== Danio rerio Activating signal cointegrator 1 complex subunit 3 (dhx37) [A0A8M2BJM4] ==

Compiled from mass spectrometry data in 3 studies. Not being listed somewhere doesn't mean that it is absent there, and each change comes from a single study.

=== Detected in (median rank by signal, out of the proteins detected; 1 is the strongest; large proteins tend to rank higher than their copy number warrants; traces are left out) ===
- liver  rank 3400 of 5200 (1 study)
- PAC2 cells  rank 4000 of 6400 (1 study)
- larval trunk  rank 4600 of 6800 (1 study)

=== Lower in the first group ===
- day 28 (late stationary phase) vs day 4 (early exponential phase) — zebrafish PAC2 embryonic cell line cultured cells — 2.8-fold (n=3)
- day 18 (early stationary phase) vs day 7 (mid-exponential phase) — zebrafish PAC2 embryonic cell line cultured cells — 2-fold (n=3)